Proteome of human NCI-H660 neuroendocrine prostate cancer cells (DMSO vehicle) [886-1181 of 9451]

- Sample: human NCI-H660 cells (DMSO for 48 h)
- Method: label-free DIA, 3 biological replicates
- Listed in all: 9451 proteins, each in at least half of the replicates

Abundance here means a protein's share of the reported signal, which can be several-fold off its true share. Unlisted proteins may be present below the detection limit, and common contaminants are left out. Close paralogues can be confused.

rank	gene name	protein	abundance (ppm)
886	ISG15	Ubiquitin-like protein ISG15	250
887	SRP68	Signal recognition particle subunit SRP68	250
888	NELFCD	Negative elongation factor C/D	250
889	PRDX4	Peroxiredoxin-4	250
890	RAB5C	Ras-related protein Rab-5C	250
891	NDUFV1	NADH dehydrogenase [ubiquinone] flavoprotein 1, mitochondrial	250
892	CKAP5	Cytoskeleton-associated protein 5	250
893	NASP	Nuclear autoantigenic sperm protein	250
894	PLS3	Plastin-3	250
895	FKBP3	Peptidyl-prolyl cis-trans isomerase FKBP3	240
896	SNRPB/SNRPN	Small nuclear ribonucleoprotein-associated proteins B and B'	240
897	EIF3A	Eukaryotic translation initiation factor 3 subunit A	240
898	SGTA	Small glutamine-rich tetratricopeptide repeat-containing protein alpha	240
899	CDC42	Cell division control protein 42 homolog	240
900	DHX30	ATP-dependent RNA helicase DHX30	240
901	PSMD3	26S proteasome non-ATPase regulatory subunit 3	240
902	HLA-C	HLA class I histocompatibility antigen, C alpha chain	240
903	RPS6KA3	Ribosomal protein S6 kinase alpha-3	240
904	CYB5R1	NADH-cytochrome b5 reductase 1	240
905	ERLIN2	Erlin-2	240
906	MPG	DNA-3-methyladenine glycosylase	240
907	MAGOHB	Protein mago nashi homolog 2	240
908	CARHSP1	Calcium-regulated heat-stable protein 1	240
909	PRPSAP1	Phosphoribosyl pyrophosphate synthase-associated protein 1	240
910	RAB11B	Ras-related protein Rab-11B	240
911	NT5DC2	5'-nucleotidase domain-containing protein 2	240
912	PRKACA	cAMP-dependent protein kinase catalytic subunit alpha	240
913	TPP1	Tripeptidyl-peptidase 1	240
914	PSMA2	Proteasome subunit alpha type-2	240
915	PMPCB	Mitochondrial-processing peptidase subunit beta	240
916	VPS29	Vacuolar protein sorting-associated protein 29	240
917	EIF4G1	Eukaryotic translation initiation factor 4 gamma 1	240
918	ALDH6A1	Methylmalonate-semialdehyde/malonate-semialdehyde dehydrogenase [acylating], mitochondrial	240
919	TMED10	Transmembrane emp24 domain-containing protein 10	240
920	ITM2C	Integral membrane protein 2C	240
921	PFDN2	Prefoldin subunit 2	240
922	COX7A2	Cytochrome c oxidase subunit 7A2, mitochondrial	240
923	ARCN1	Coatomer subunit delta	240
924	GNPNAT1	Glucosamine 6-phosphate N-acetyltransferase	240
925	GAA	Lysosomal alpha-glucosidase	240
926	MRPL3	Large ribosomal subunit protein uL3m	240
927	ARHGDIA	Rho GDP-dissociation inhibitor 1	240
928	HEXB	Beta-hexosaminidase subunit beta	240
929	PSPH	Phosphoserine phosphatase	240
930	POR	NADPH--cytochrome P450 reductase	240
931	DNAJB1	DnaJ homolog subfamily B member 1	240
932	ATPAF1	ATP synthase mitochondrial F1 complex assembly factor 1	240
933	EEF1E1	Eukaryotic translation elongation factor 1 epsilon-1	240
934	SNRPGP15/SNRPG	Putative small nuclear ribonucleoprotein G-like protein 15	240
935	UAP1	UDP-N-acetylhexosamine pyrophosphorylase	240
936	PBK	Lymphokine-activated killer T-cell-originated protein kinase	240
937	PRAF2	PRA1 family protein 2	240
938	PRKAR1A	cAMP-dependent protein kinase type I-alpha regulatory subunit	230
939	ERO1A	ERO1-like protein alpha	230
940	TMEM109	Voltage-gated monoatomic cation channel TMEM109	230
941	SMAD1	Mothers against decapentaplegic homolog 1	230
942	UFL1	E3 UFM1-protein ligase 1	230
943	DNAJA3	DnaJ homolog subfamily A member 3, mitochondrial	230
944	KRAS	GTPase KRas	230
945	HGH1	Protein HGH1 homolog	230
946	PMVK	Phosphomevalonate kinase	230
947	WDR77	Methylosome protein WDR77	230
948	POLR2C	DNA-directed RNA polymerase II subunit RPB3	230
949	NUP54	Nucleoporin p54	230
950	SERPINB6	Serpin B6	230
951	SNRNP200	U5 small nuclear ribonucleoprotein 200 kDa helicase	230
952	LSM4	U6 snRNA-associated Sm-like protein LSm4	230
953	ESRP1	Epithelial splicing regulatory protein 1	230
954	CLPTM1	Putative lipid scramblase CLPTM1	230
955	CHAMP1	Chromosome alignment-maintaining phosphoprotein 1	230
956	PRPF4	U4/U6 small nuclear ribonucleoprotein Prp4	230
957	SDSL	Serine dehydratase-like	230
958	CTBP1	C-terminal-binding protein 1	230
959	PSMC4	26S proteasome regulatory subunit 6B	230
960	NIBAN2	Protein Niban 2	230
961	SRRM2	Serine/arginine repetitive matrix protein 2	230
962	GNS	N-acetylglucosamine-6-sulfatase	230
963	HSPBP1	Hsp70-binding protein 1	230
964	TPM3	Tropomyosin alpha-3 chain	230
965	EIF3D	Eukaryotic translation initiation factor 3 subunit D	230
966	DCUN1D5	DCN1-like protein 5	230
967	ANP32A	Acidic leucine-rich nuclear phosphoprotein 32 family member A	230
968	ATL1	Atlastin-1	230
969	RO60	RNA-binding protein RO60	230
970	EIF3E	Eukaryotic translation initiation factor 3 subunit E	230
971	OGA	Protein O-GlcNAcase	230
972	MRPL17	Large ribosomal subunit protein bL17m	230
973	MT-ATP8	ATP synthase F(0) complex subunit 8	230
974	HACD3	Very-long-chain (3R)-3-hydroxyacyl-CoA dehydratase 3	230
975	CNBP	CCHC-type zinc finger nucleic acid binding protein	230
976	POLDIP2	Polymerase delta-interacting protein 2	230
977	TMED5	Transmembrane emp24 domain-containing protein 5	220
978	PDHX	Pyruvate dehydrogenase protein X component, mitochondrial	220
979	BPHL	Serine hydrolase BPHL	220
980	SPCS2	Signal peptidase complex subunit 2	220
981	EIF3C	Eukaryotic translation initiation factor 3 subunit C	220
982	HMGCS1	Hydroxymethylglutaryl-CoA synthase, cytoplasmic	220
983	SLC44A1	Choline transporter-like protein 1	220
984	NCBP1	Nuclear cap-binding protein subunit 1	220
985	C1QBP	Complement component 1 Q subcomponent-binding protein, mitochondrial	220
986	SMAD2	Mothers against decapentaplegic homolog 2	220
987	ACTR2	Actin-related protein 2	220
988	RPS28	Small ribosomal subunit protein eS28	220
989	PEF1	Peflin	220
990	ARF4	ADP-ribosylation factor 4	220
991	CELF1	CUGBP Elav-like family member 1	220
992	UCHL5	Ubiquitin carboxyl-terminal hydrolase isozyme L5	220
993	IGF2BP3	Insulin-like growth factor 2 mRNA-binding protein 3	220
994	CYB5R3	NADH-cytochrome b5 reductase 3	220
995	RBM12B	RNA-binding protein 12B	220
996	DDX1	ATP-dependent RNA helicase DDX1	220
997	UQCRQ	Cytochrome b-c1 complex subunit 8	220
998	BANF1	Barrier-to-autointegration factor	220
999	UGGT1	UDP-glucose:glycoprotein glucosyltransferase 1	220
1000	VCL	Vinculin	220
1001	DPYSL3	Dihydropyrimidinase-related protein 3	220
1002	GNAI3	Guanine nucleotide-binding protein G(i) subunit alpha-3	220
1003	NDUFB6	NADH dehydrogenase [ubiquinone] 1 beta subcomplex subunit 6	220
1004	PSMD6	26S proteasome non-ATPase regulatory subunit 6	220
1005	EIF3B	Eukaryotic translation initiation factor 3 subunit B	220
1006	COASY	Bifunctional coenzyme A synthase	220
1007	ARMCX3	Armadillo repeat-containing X-linked protein 3	220
1008	CDC5L	Cell division cycle 5-like protein	220
1009	ATP5F1D	ATP synthase F(1) complex subunit delta, mitochondrial	220
1010	NUP210	Nuclear pore membrane glycoprotein 210	220
1011	UBE2C	Ubiquitin-conjugating enzyme E2 C	220
1012	NDUFS7	NADH dehydrogenase [ubiquinone] iron-sulfur protein 7, mitochondrial	220
1013	TRMT112	Multifunctional methyltransferase subunit TRM112-like protein	220
1014	AP2M1	AP-2 complex subunit mu	220
1015	NUP93	Nuclear pore complex protein Nup93	220
1016	CFAP20	Cilia- and flagella-associated protein 20	220
1017	RAB21	Ras-related protein Rab-21	210
1018	NAE1	NEDD8-activating enzyme E1 regulatory subunit	210
1019	TARDBP	TAR DNA-binding protein 43	210
1020	LRRC20	Leucine-rich repeat-containing protein 20	210
1021	LPCAT1	Lysophosphatidylcholine acyltransferase 1	210
1022	MAP2	Microtubule-associated protein 2	210
1023	APOE	Apolipoprotein E	210
1024	LRRC47	Leucine-rich repeat-containing protein 47	210
1025	MAP2K2	Dual specificity mitogen-activated protein kinase kinase 2	210
1026	ENO3	Beta-enolase	210
1027	AP1M1	AP-1 complex subunit mu-1	210
1028	PLAA	Phospholipase A-2-activating protein	210
1029	ANXA2	Annexin A2	210
1030	DNM1	Dynamin-1	210
1031	PSMD11	26S proteasome non-ATPase regulatory subunit 11	210
1032	SCRIB	Protein scribble homolog	210
1033	USO1	General vesicular transport factor p115	210
1034	MANF	Mesencephalic astrocyte-derived neurotrophic factor	210
1035	KLC1	Kinesin light chain 1	210
1036	TMEM263	Transmembrane protein 263	210
1037	RPL36A/RPL36AL	Large ribosomal subunit protein eL42	210
1038	FAF1	FAS-associated factor 1	210
1039	DRG2	Developmentally-regulated GTP-binding protein 2	210
1040	CAD	Multifunctional protein CAD	210
1041	BCAP31	B-cell receptor-associated protein 31	210
1042	TIMM22	Mitochondrial import inner membrane translocase subunit Tim22	210
1043	CCAR2	Cell cycle and apoptosis regulator protein 2	210
1044	GTF3C4	General transcription factor 3C polypeptide 4	210
1045	EMD	Emerin	210
1046	NUP85	Nuclear pore complex protein Nup85	210
1047	MTHFD2	Bifunctional methylenetetrahydrofolate dehydrogenase/cyclohydrolase, mitochondrial	210
1048	EPB41	Protein 4.1	210
1049	ATP6V1B2	V-type proton ATPase subunit B, brain isoform	210
1050	HAT1	Histone acetyltransferase type B catalytic subunit	210
1051	MRPS7	Small ribosomal subunit protein uS7m	210
1052	MTCH2	Mitochondrial carrier homolog 2	210
1053	ECPAS	Proteasome adapter and scaffold protein ECM29	210
1054	SEPTIN7	Septin-7	210
1055	ITGB1	Integrin beta-1	210
1056	PPP4R1	Serine/threonine-protein phosphatase 4 regulatory subunit 1	210
1057	CARS1	Cysteine--tRNA ligase, cytoplasmic	210
1058	NDUFS3	NADH dehydrogenase [ubiquinone] iron-sulfur protein 3, mitochondrial	210
1059	RAB18	Ras-related protein Rab-18	210
1060	FDXR	NADPH:adrenodoxin oxidoreductase, mitochondrial	210
1061	ACP1	Low molecular weight phosphotyrosine protein phosphatase	210
1062	NAPA	Alpha-soluble NSF attachment protein	210
1063	PDCD5	Programmed cell death protein 5	210
1064	EPB41L5	Band 4.1-like protein 5	210
1065	NDUFA5	NADH dehydrogenase [ubiquinone] 1 alpha subcomplex subunit 5	210
1066	QTRT1	Queuine tRNA-ribosyltransferase catalytic subunit 1	210
1067	ATXN10	Ataxin-10	210
1068	SF3A1	Splicing factor 3A subunit 1	210
1069	ETF1	Eukaryotic peptide chain release factor subunit 1	210
1070	UBA2	SUMO-activating enzyme subunit 2	200
1071	EPPK1	Epiplakin	200
1072	CRMP1	Dihydropyrimidinase-related protein 1	200
1073	TOR1A	Torsin-1A	200
1074	MRPS2	Small ribosomal subunit protein uS2m	200
1075	SPTAN1	Spectrin alpha chain, non-erythrocytic 1	200
1076	GCA	Grancalcin	200
1077	MYL12B/MYL12A	Myosin regulatory light chain 12B	200
1078	CAP1	Adenylyl cyclase-associated protein 1	200
1079	ATAD1	Outer mitochondrial transmembrane helix translocase	200
1080	NDRG3	Protein NDRG3	200
1081	SRP54	Signal recognition particle subunit SRP54	200
1082	NUCB2	Nucleobindin-2	200
1083	RDH11	Retinol dehydrogenase 11	200
1084	LAMTOR3	Ragulator complex protein LAMTOR3	200
1085	UBR4	E3 ubiquitin-protein ligase UBR4	200
1086	HNRNPUL1	Heterogeneous nuclear ribonucleoprotein U-like protein 1	200
1087	ALDH1B1	Aldehyde dehydrogenase X, mitochondrial	200
1088	PCCB	Propionyl-CoA carboxylase beta chain, mitochondrial	200
1089	GMPPA	Mannose-1-phosphate guanylyltransferase regulatory subunit alpha	200
1090	PYCR2	Pyrroline-5-carboxylate reductase 2	200
1091	UHRF1	E3 ubiquitin-protein ligase UHRF1	200
1092	BTF3L4	Transcription factor BTF3 homolog 4	200
1093	SEC22B	Vesicle-trafficking protein SEC22b	200
1094	CPSF6	Cleavage and polyadenylation specificity factor subunit 6	200
1095	AP2B1	AP-2 complex subunit beta	200
1096	RGN	Regucalcin	200
1097	ACOT2	Acyl-coenzyme A thioesterase 2, mitochondrial	200
1098	GFM1	Elongation factor G, mitochondrial	200
1099	AP1B1	AP-1 complex subunit beta-1	200
1100	PRKAR2A	cAMP-dependent protein kinase type II-alpha regulatory subunit	200
1101	STXBP1	Syntaxin-binding protein 1	200
1102	ADH5	Alcohol dehydrogenase class-3	200
1103	TPP2	Tripeptidyl-peptidase 2	200
1104	ATP6V1C1	V-type proton ATPase subunit C 1	200
1105	SMC3	Structural maintenance of chromosomes protein 3	200
1106	INHBE	Inhibin beta E chain	200
1107	GNG12	Guanine nucleotide-binding protein G(I)/G(S)/G(O) subunit gamma-12	200
1108	CPSF3	Cleavage and polyadenylation specificity factor subunit 3	200
1109	ATP6V1G1	V-type proton ATPase subunit G 1	200
1110	CAPN1	Calpain-1 catalytic subunit	200
1111	BRIX1	Ribosome biogenesis protein BRX1 homolog	200
1112	PSMA7	Proteasome subunit alpha type-7	200
1113	PSMD4	26S proteasome non-ATPase regulatory subunit 4	200
1114	TMX4	Thioredoxin-related transmembrane protein 4	200
1115	PDXDC1	Pyridoxal-dependent decarboxylase domain-containing protein 1	200
1116	NUTF2	Nuclear transport factor 2	200
1117	PRCP	Lysosomal Pro-X carboxypeptidase	200
1118	PSMD12	26S proteasome non-ATPase regulatory subunit 12	200
1119	STK24	Serine/threonine-protein kinase 24	200
1120	SUMO3	Small ubiquitin-related modifier 3	200
1121	CSNK2B	Casein kinase II subunit beta	200
1122	PSPC1	Paraspeckle component 1	200
1123	ARPC2	Actin-related protein 2/3 complex subunit 2	200
1124	MRPL15	Large ribosomal subunit protein uL15m	190
1125	NQO1	NAD(P)H dehydrogenase [quinone] 1	190
1126	PARP2	Poly [ADP-ribose] polymerase 2	190
1127	CRAT	Carnitine O-acetyltransferase	190
1128	PPP4R2	Serine/threonine-protein phosphatase 4 regulatory subunit 2	190
1129	FERMT2	Fermitin family homolog 2	190
1130	LEMD2	LEM domain-containing protein 2	190
1131	TRA2A	Transformer-2 protein homolog alpha	190
1132	SMARCB1	SWI/SNF-related matrix-associated actin-dependent regulator of chromatin subfamily B member 1	190
1133	MTREX	Exosome RNA helicase MTR4	190
1134	SCCPDH	Saccharopine dehydrogenase-like oxidoreductase	190
1135	EZR	Ezrin	190
1136	MRPL37	Large ribosomal subunit protein mL37	190
1137	SAP18	Histone deacetylase complex subunit SAP18	190
1138	LAMTOR1	Ragulator complex protein LAMTOR1	190
1139	SNRPB2	U2 small nuclear ribonucleoprotein B''	190
1140	STAT1	Signal transducer and activator of transcription 1-alpha/beta	190
1141	DYNC1LI1	Cytoplasmic dynein 1 light intermediate chain 1	190
1142	LSR	Lipolysis-stimulated lipoprotein receptor	190
1143	EIF2B5	Translation initiation factor eIF2B subunit epsilon	190
1144	TMEM97	Sigma intracellular receptor 2	190
1145	OTUB1	Ubiquitin thioesterase OTUB1	190
1146	FLNB	Filamin-B	190
1147	DSG2	Desmoglein-2	190
1148	COPS5	COP9 signalosome complex subunit 5	190
1149	MAT2B	Methionine adenosyltransferase 2 subunit beta	190
1150	PHIP	PH-interacting protein	190
1151	GSPT1	Eukaryotic peptide chain release factor GTP-binding subunit ERF3A	190
1152	HIBADH	3-hydroxyisobutyrate dehydrogenase, mitochondrial	190
1153	TRIM25	E3 ubiquitin/ISG15 ligase TRIM25	190
1154	LRBA	Lipopolysaccharide-responsive and beige-like anchor protein	190
1155	POLR2A	DNA-directed RNA polymerase II subunit RPB1	190
1156	PLOD2	Procollagen-lysine,2-oxoglutarate 5-dioxygenase 2	190
1157	MYBBP1A	Myb-binding protein 1A	190
1158	EEF1B2	Elongation factor 1-beta	190
1159	MRPL22	Large ribosomal subunit protein uL22m	190
1160	CHORDC1	Cysteine and histidine-rich domain-containing protein 1	190
1161	MRPL23	Large ribosomal subunit protein uL23m	190
1162	HSD17B4	Peroxisomal multifunctional enzyme type 2	190
1163	NANS	N-acetylneuraminate-9-phosphate synthase	190
1164	HEXA	Beta-hexosaminidase subunit alpha	190
1165	KRR1	KRR1 small subunit processome component homolog	190
1166	AP3M1	AP-3 complex subunit mu-1	190
1167	PSMA4	Proteasome subunit alpha type-4	190
1168	IGF2R	Cation-independent mannose-6-phosphate receptor	190
1169	SRSF11	Serine/arginine-rich splicing factor 11	190
1170	CHLSN	Protein cholesin	190
1171	GAPVD1	GTPase-activating protein and VPS9 domain-containing protein 1	190
1172	NADK2	NAD kinase 2, mitochondrial	190
1173	PPM1B	Protein phosphatase 1B	190
1174	DCTN2	Dynactin subunit 2	190
1175	CNN3	Calponin-3	190
1176	NUP133	Nuclear pore complex protein Nup133	180
1177	NDUFB8	NADH dehydrogenase [ubiquinone] 1 beta subcomplex subunit 8, mitochondrial	180
1178	RHOT2	Mitochondrial Rho GTPase 2	180
1179	SCIN	Scinderin	180
1180	ARHGEF7	Rho guanine nucleotide exchange factor 7	180
1181	SQSTM1	Sequestosome-1	180